Title: FDC2 – Ferredoxin C 2, chloroplastic in Arabidopsis thaliana

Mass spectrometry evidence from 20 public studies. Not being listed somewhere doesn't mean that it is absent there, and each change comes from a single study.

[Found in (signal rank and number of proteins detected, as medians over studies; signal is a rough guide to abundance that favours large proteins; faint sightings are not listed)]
* shoot  no. 1400 of 6000 (3 studies, 1400 to 1600)
* seedling  no. 2100 of 4900 (9 studies, middle half 1500 to 2300)
* rosette  no. 2000 of 3800 (3 studies, 880 to 2000)
* whole plant  no. 2300 of 4900 (3 studies, 2100 to 2700)

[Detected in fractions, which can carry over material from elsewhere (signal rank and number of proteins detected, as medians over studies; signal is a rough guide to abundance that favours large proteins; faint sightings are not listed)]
* shoot, thylakoids  no. 650 of 2600 (1 study)

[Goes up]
* imbibed (48 h) vs after-ripened seeds, monosomal fraction — seeds of Arabidopsis thaliana accession Col-0 — 3.3-fold (n=3)
* imbibed (48 h) vs freshly harvested seeds, polysomal fraction — seeds of Arabidopsis thaliana accession Col-0 — 4.8-fold (n=3)
* 24 h white light vs 0 h (etiolated) — whole seedlings of Arabidopsis thaliana Col-0 grown 3 days in the dark — 2.7-fold (n=3)
* 72 h white light vs 0 h (etiolated) — whole seedlings of Arabidopsis thaliana Col-0 grown 3 days in the dark — 7-fold (n=3)
* 96 h white light vs 0 h (etiolated) — whole seedlings of Arabidopsis thaliana Col-0 grown 3 days in the dark — 6.8-fold (n=3)

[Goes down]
* carbon starvation vs control with carbon — Arabidopsis thaliana Col-0 plants — 1.6-fold (n=4)
* nitrogen starvation vs control with nitrogen — Arabidopsis thaliana Col-0 plants — 3.8-fold (n=4)
* carbon starvation vs control with carbon, in atg5 knockout — Arabidopsis thaliana plants — 8.7-fold (n=4)
* carbon starvation vs control with carbon, in atg7 knockout — Arabidopsis thaliana plants — 2.9-fold (n=4); this study has 3 more such comparisons